# Os02g0725100 (Os02g0725100 protein) in Oryza sativa [B7EW17]

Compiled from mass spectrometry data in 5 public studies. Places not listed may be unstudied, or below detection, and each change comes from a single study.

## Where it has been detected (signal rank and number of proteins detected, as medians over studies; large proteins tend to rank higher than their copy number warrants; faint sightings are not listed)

shoot — no. 920 of 4300 (1 study)
shoot (Oryza sativa with Rhizoctonia solani) — no. 1000 of 4300 (1 study)
leaf — no. 1600 of 8200 (2 studies, 1200 to 2000)
cultured cells — no. 920 of 1900 (1 study)
seedling — no. 1700 of 4200 (1 study)